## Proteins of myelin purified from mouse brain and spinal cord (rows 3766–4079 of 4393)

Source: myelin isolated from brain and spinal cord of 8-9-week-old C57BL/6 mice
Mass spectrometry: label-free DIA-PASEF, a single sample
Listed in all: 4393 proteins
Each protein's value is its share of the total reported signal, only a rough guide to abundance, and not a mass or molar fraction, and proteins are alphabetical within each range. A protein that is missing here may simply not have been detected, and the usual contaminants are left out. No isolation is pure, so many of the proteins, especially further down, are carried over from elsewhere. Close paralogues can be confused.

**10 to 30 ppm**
Aars2, Alanine--tRNA ligase, mitochondrial
Abca1, Phospholipid-transporting ATPase ABCA1
Abca3, Phospholipid-transporting ATPase ABCA3
Abcb6, ATP-binding cassette sub-family B member 6
Abcg4, ATP-binding cassette subfamily G member 4
Abhd14b, Putative protein-lysine deacylase ABHD14B
Abraxas2, BRISC complex subunit Abraxas 2
Acad10, Acyl-CoA dehydrogenase family member 10
Ace, Angiotensin-converting enzyme
Acp2, Lysosomal acid phosphatase
Adamts4, A disintegrin and metalloproteinase with thrombospondin motifs 4
Adgrg1, Adhesion G-protein coupled receptor G1
Adgrl2, Adhesion G protein-coupled receptor L2
Adprh, ADP-ribosylhydrolase ARH1
Agps, Alkyldihydroxyacetonephosphate synthase, peroxisomal
Aimp2, Aminoacyl tRNA synthase complex-interacting multifunctional protein 2
Akt2, RAC-beta serine/threonine-protein kinase
Alg11, GDP-Man:Man(3)GlcNAc(2)-PP-Dol alpha-1,2-mannosyltransferase
Ampd3, AMP deaminase 3
Ankrd28, Serine/threonine-protein phosphatase 6 regulatory ankyrin repeat subunit A
Ap3b1, AP-3 complex subunit beta-1
Apip, Methylthioribulose-1-phosphate dehydratase
Apoh, Beta-2-glycoprotein 1
Arap2, Arf-GAP with Rho-GAP domain, ANK repeat and PH domain-containing protein 2
Arhgef6, Rho guanine nucleotide exchange factor 6
Armc8, Armadillo repeat-containing protein 8
Armcx3, Armadillo repeat-containing X-linked protein 3
As3mt, Arsenite methyltransferase
Astn2, Astrotactin-2
Atg16l1, Autophagy-related protein 16-1
Atp2c1, Calcium-transporting ATPase type 2C member 1
Atpaf2, ATP synthase mitochondrial F1 complex assembly factor 2
Atrn, Attractin
B630019K06Rik, RIKEN cDNA B630019K06 gene
Babam1, BRISC and BRCA1-A complex member 1
Bcat2, Branched-chain-amino-acid aminotransferase, mitochondrial
Bmpr2, Bone morphogenetic protein receptor type-2
Brcc3, Lys-63-specific deubiquitinase BRCC36
C1qb, Complement C1q subcomponent subunit B
C1qtnf5, Complement C1q tumor necrosis factor-related protein 5
C9orf72, Guanine nucleotide exchange factor C9orf72 homolog
Cables2, CDK5 and ABL1 enzyme substrate 2
Cacnb1, Voltage-dependent L-type calcium channel subunit beta-1
Cacng8, Voltage-dependent calcium channel gamma-8 subunit
Card19, Caspase recruitment domain-containing protein 19
Carmil2, Capping protein, Arp2/3 and myosin-I linker protein 2
Caskin2, Caskin-2
Cavin3, Caveolae-associated protein 3
Cbr4, 3-oxoacyl-[acyl-carrier-protein] reductase
Ccdc25, Coiled-coil domain-containing protein 25
Ccdc43, Coiled-coil domain-containing protein 43
Cdc16, Cell division cycle protein 16 homolog
Cdc23, Cell division cycle protein 23 homolog
Cdc42ep4, Cdc42 effector protein 4
Cdip1, Cell death-inducing p53-target protein 1
Cdr2, Cerebellar degeneration-related protein 2
Cdv3, Protein CDV3
Chrm2, Muscarinic acetylcholine receptor M2
Cnot2, CCR4-NOT transcription complex subunit 2
Cnot3, CCR4-NOT transcription complex subunit 3
Col12a1, Collagen alpha-1(XII) chain
Col4a1, Collagen alpha-1(IV) chain
Copg1, Coatomer subunit gamma-1
Cops7b, COP9 signalosome complex subunit 7b
Coro2a, Coronin-2A
Creld1, Protein disulfide isomerase Creld1
Crot, Peroxisomal carnitine O-octanoyltransferase
Crybg3, Beta/gamma crystallin domain-containing protein 3
Cspg4, Chondroitin sulfate proteoglycan 4
Cttnbp2nl, CTTNBP2 N-terminal-like protein
Cygb, Cytoglobin
Cyp20a1, Cytochrome P450 20A1
Dab2ip, Disabled homolog 2-interacting protein
Daglb, Diacylglycerol lipase-beta
Dcun1d2, DCN1-like protein 2
Dlgap3, Disks large-associated protein 3
Dnajc16, DnaJ homolog subfamily C member 16
Dnajc3, DnaJ homolog subfamily C member 3
Doc2b, Double C2-like domain-containing protein beta
Dpp8, Dipeptidyl peptidase 8
Edc4, Enhancer of mRNA-decapping protein 4
Efr3a, Protein EFR3 homolog A
Eif2b2, Translation initiation factor eIF2B subunit beta
Eif2b4, Translation initiation factor eIF2B subunit delta
Elac1, Zinc phosphodiesterase ELAC protein 1
Elapor2, Endosome/lysosome-associated apoptosis and autophagy regulator family member 2
Elavl2/Elavl4, ELAV-like protein 2
Elmod2, ELMO domain-containing protein 2
Enpp5, Ectonucleotide pyrophosphatase/phosphodiesterase family member 5
Eri3, ERI1 exoribonuclease 3
Fads6, Fatty acid desaturase 6
Fam107b, Protein FAM107B
Fbxo3, F-box only protein 3
Fbxw11, F-box/WD repeat-containing protein 11
Fer, Tyrosine-protein kinase Fer
Fez2, Fasciculation and elongation protein zeta-2
Fhip2a, FHF complex subunit HOOK interacting protein 2A
Fmr1, Fragile X messenger ribonucleoprotein 1
Frs3, Fibroblast growth factor receptor substrate 3
Fubp1, Far upstream element-binding protein 1
G3bp2, Ras GTPase-activating protein-binding protein 2
Gas2, Growth arrest-specific protein 2
Gba2, Non-lysosomal glucosylceramidase
Gbf1, Golgi-specific brefeldin A-resistance guanine nucleotide exchange factor 1
Gfer, FAD-linked sulfhydryl oxidase ALR
Ggps1, Geranylgeranyl pyrophosphate synthase
Glmn, Glomulin
Gorasp2, Golgi reassembly-stacking protein 2
Gpam, Glycerol-3-phosphate acyltransferase 1, mitochondrial
Gpat4, Glycerol-3-phosphate acyltransferase 4
Gpr162, Probable G-protein coupled receptor 162
Gpr62, G-protein coupled receptor 62
Gprin3, G protein-regulated inducer of neurite outgrowth 3
Gramd1b, Protein Aster-B
Gria1, Glutamate receptor 1
Grin1, Glutamate receptor ionotropic, NMDA 1
Grin2a, Glutamate receptor ionotropic, NMDA 2A
Grm4, Metabotropic glutamate receptor 4
Grm5, Metabotropic glutamate receptor 5
Grsf1, G-rich sequence factor 1
Gsk3a, Glycogen synthase kinase-3 alpha
Gtf2f1, General transcription factor IIF subunit 1
Gucy1a2, Guanylate cyclase soluble subunit alpha-2
Gys1, Glycogen [starch] synthase, muscle
H2-Q2, Histocompatibility 2, Q region locus 2
Hap1, Huntingtin-associated protein 1
Hax1, HCLS1-associated protein X-1
Heatr5b, HEAT repeat-containing protein 5B
Hebp1, Heme-binding protein 1
Hecw1, E3 ubiquitin-protein ligase HECW1
Hecw2, E3 ubiquitin-protein ligase HECW2
Herc1, HECT-type E3 ubiquitin transferase
Hspa14, Heat shock 70 kDa protein 14
Htr1b, 5-hydroxytryptamine receptor 1B
Iap, IgE-binding protein
Ighm, Immunoglobulin heavy constant mu
Insr, Insulin receptor
Ipo4, Importin-4
Iqgap1, Ras GTPase-activating-like protein IQGAP1
Itga6, Integrin alpha-6
Itgb1bp1, Integrin beta-1-binding protein 1
Itgb2, Integrin beta-2
Itih3, Inter-alpha-trypsin inhibitor heavy chain H3
Jakmip2, Janus kinase and microtubule interacting protein 2
Katnal1, Katanin p60 ATPase-containing subunit A-like 1
Kcna4, Potassium voltage-gated channel subfamily A member 4
Kcnh1/Kcnh5, Voltage-gated delayed rectifier potassium channel KCNH1
Kcnq3, Potassium voltage-gated channel subfamily KQT member 3
Kctd16, BTB/POZ domain-containing protein KCTD16
Kif6, Kinesin-like protein
Klk6, Kallikrein related-peptidase 6
Lamtor3, Ragulator complex protein LAMTOR3
Ldah, Lipid droplet-associated hydrolase
Lgals1, Galectin-1
Lgals3bp, Galectin-3-binding protein
Lgals8, Galectin-8
Lipe, Hormone-sensitive lipase
Lmtk3, Serine/threonine-protein kinase LMTK3
Lrfn1, Leucine-rich repeat and fibronectin type III domain-containing protein 1
Lrrc8b, Volume-regulated anion channel subunit LRRC8B
Lrsam1, E3 ubiquitin-protein ligase LRSAM1
Ltbp4, Latent-transforming growth factor beta-binding protein 4
Luc7l3, Luc7-like protein 3
Lysmd1, LysM and putative peptidoglycan-binding domain-containing protein 1
Lysmd2, LysM and putative peptidoglycan-binding domain-containing protein 2
Mapk8, Mitogen-activated protein kinase 8
Mast1, Microtubule-associated serine/threonine-protein kinase 1
Mavs, Mitochondrial antiviral-signaling protein
Memo1, Protein MEMO1
Mios, GATOR2 complex protein MIOS
Mob1b/Mob1a, MOB kinase activator 1B
Mroh1, Maestro heat-like repeat-containing protein family member 1
Mrpl14, Large ribosomal subunit protein uL14m
Mrpl41, Large ribosomal subunit protein mL41
Mrpl47, Large ribosomal subunit protein uL29m
Mtcl2, Microtubule cross-linking factor 2
Mtmr12, Myotubularin-related protein 12
Mtmr3, Phosphatidylinositol-3,5-bisphosphate 3-phosphatase MTMR3
Mtmr7, Phosphatidylinositol-3-phosphate phosphatase MTMR7
Mtpap, Poly(A) RNA polymerase, mitochondrial
Myef2, Myelin expression factor 2
Nck2, Cytoplasmic protein NCK2
Neu3, Sialidase-3
Nfix, Nuclear factor 1 X-type
Nkd1, Protein naked cuticle homolog 1
Nos1, Nitric oxide synthase 1
Npepl1, Probable aminopeptidase NPEPL1
Npr2, Atrial natriuretic peptide receptor 2
Nras, GTPase NRas
Ntpcr, Cancer-related nucleoside-triphosphatase homolog
Nub1, NEDD8 ultimate buster 1
Nup214, Nuclear pore complex protein Nup214
Nup93, Nuclear pore complex protein Nup93
Nyap1, Neuronal tyrosine-phosphorylated phosphoinositide-3-kinase adapter 1
Oga, Protein O-GlcNAcase
Ogfrl1, Opioid growth factor receptor-like protein 1
Pam, Peptidyl-glycine alpha-amidating monooxygenase
Patj, InaD-like protein
Pcbp3, Poly(rC)-binding protein 3
Pcdh10, Protocadherin 10
Pcdh9, Protocadherin 9
Pgls, 6-phosphogluconolactonase
Phaf1, Phagosome assembly factor 1
Pigt, GPI-anchor transamidase component PIGT
Pik3r1, Phosphatidylinositol 3-kinase regulatory subunit alpha
Plekhg1, Pleckstrin homology domain containing, family G (with RhoGef domain) member 1
Plekhm2, Pleckstrin homology domain-containing family M member 2
Plekho1, Pleckstrin homology domain-containing family O member 1
Plin4, Perilipin-4
Plpp1, Phospholipid phosphatase 1
Pmpcb, Mitochondrial-processing peptidase subunit beta
Pnpla8, Calcium-independent phospholipase A2-gamma
Pnpt1, Polyribonucleotide nucleotidyltransferase 1, mitochondrial
Ppp1r16a, Protein phosphatase 1 regulatory subunit 16A
Ppp2r2c, Serine/threonine-protein phosphatase 2A 55 kDa regulatory subunit B gamma isoform
Ppp6r1, Serine/threonine-protein phosphatase 6 regulatory subunit 1
Prkab1, 5'-AMP-activated protein kinase subunit beta-1
Psph, Phosphoserine phosphatase
Ptgfrn, Prostaglandin F2 receptor negative regulator
Ptprm, Receptor-type tyrosine-protein phosphatase mu
Q8VE95, UPF0598 protein C8orf82 homolog
Q9CRC3, UPF0235 protein C15orf40 homolog
Rab15, Ras-related protein Rab-15
Rabl3, Rab-like protein 3
Rad50, DNA repair protein RAD50
Rae1, mRNA export factor
Rapgef6, Rap guanine nucleotide exchange factor (GEF) 6
Rb1cc1, RB1-inducible coiled-coil protein 1
Rbm14, RNA-binding protein 14
Rbm39, RNA-binding protein 39
Rcn1, Reticulocalbin-1
Rela, Transcription factor p65
Rexo2, Oligoribonuclease, mitochondrial
Rgma, Repulsive guidance molecule A
Rgs8, Regulator of G-protein signaling 8
Rhobtb3, Rho-related BTB domain-containing protein 3
Rhou, Rho-related GTP-binding protein RhoU
Rps6ka5, Ribosomal protein S6 kinase alpha-5
Rwdd1, RWD domain-containing protein 1
Safb, Scaffold attachment factor B1
Sash1, SAM and SH3 domain-containing protein 1
Seh1l, Nucleoporin SEH1
Sema4a, Semaphorin-4A
Sema6a, Semaphorin-6A
Serpinb5, Serpin B5
Sgsm1, Small G protein signaling modulator 1
Shoc2, Leucine-rich repeat protein SHOC-2
Shroom1, Protein Shroom1
Sipa1l2, Signal-induced proliferation-associated 1-like protein 2
Slc12a4, Solute carrier family 12 member 4
Slc25a53, Solute carrier family 25, member 53
Slc45a1, Proton-associated sugar transporter A
Slc4a1, Band 3 anion transport protein
Slc5a3, Sodium/myo-inositol cotransporter
Slc6a7, Sodium-dependent proline transporter
Slc6a8, Sodium- and chloride-dependent creatine transporter 1
Smarcc2, SWI/SNF complex subunit SMARCC2
Smpd1, Sphingomyelin phosphodiesterase
Smpd3, Sphingomyelin phosphodiesterase 3
Snrnp200, U5 small nuclear ribonucleoprotein 200 kDa helicase
Snrpb/Snrpn, Small nuclear ribonucleoprotein-associated protein B
Sntb1, Beta-1-syntrophin
Snw1, SNW domain-containing protein 1
Snx16, Sorting nexin-16
Snx9, Sorting nexin-9
Sos2, Son of sevenless homolog 2
Spock3, Testican-3
Spred2, Sprouty-related, EVH1 domain-containing protein 2
Stim2, Stromal interaction molecule 2
Strip1, Striatin-interacting protein 1
Stx5, Syntaxin-5
Suox, Sulfite oxidase, mitochondrial
Syap1, Synapse-associated protein 1
Synpo2, Synaptopodin-2
Tars3, Threonine--tRNA ligase 2, cytoplasmic
Tbcc, Tubulin-specific chaperone C
Tbck, TBC domain-containing protein kinase-like protein
Tcirg1, V-type proton ATPase subunit a
Tecpr2, Tectonin beta-propeller repeat containing 2
Tenm4, Teneurin-4
Tfcp2, Alpha-globin transcription factor CP2
Timm21, Mitochondrial import inner membrane translocase subunit Tim21
Tle5, TLE family member 5
Tmbim6, Bax inhibitor 1
Tmem175, Endosomal/lysosomal proton channel TMEM175
Tmem192, Transmembrane protein 192
Tnc, Tenascin
Tns2, Tensin-2
Trim32, E3 ubiquitin-protein ligase TRIM32
Trmu, Mitochondrial tRNA-specific 2-thiouridylase 1
Trpm1, Transient receptor potential cation channel subfamily M member 1
Tspyl4, Testis-specific Y-encoded-like protein 4
Ttc5, Tetratricopeptide repeat protein 5
Tubgcp3, Gamma-tubulin complex component 3
U2af1, Splicing factor U2AF 35 kDa subunit
Ube4b, Ubiquitin conjugation factor E4 B
Ubr2, E3 ubiquitin-protein ligase UBR2
Ubtf, Nucleolar transcription factor 1
Ulk3, Serine/threonine-protein kinase ULK3
Vps37a, Vacuolar protein sorting-associated protein 37A
Vps8, Vacuolar protein sorting-associated protein 8 homolog
Vps9d1, VPS9 domain-containing protein 1
Vwa1, von Willebrand factor A domain-containing protein 1
Wasf3, Actin-binding protein WASF3
Wdfy2, WD repeat and FYVE domain-containing protein 2
Wdr77, Methylosome protein WDR77
Wdr81, WD repeat-containing protein 81
Wipf2, WAS/WASL-interacting protein family member 2
Wipf3, WAS/WASL-interacting protein family member 3
Xpo5, Exportin-5
Xpot, Exportin-T
Znrd2, Protein ZNRD2
Zwint, Outer kinetochore KNL1 complex subunit ZWINT
Zyg11b, Protein zyg-11 homolog B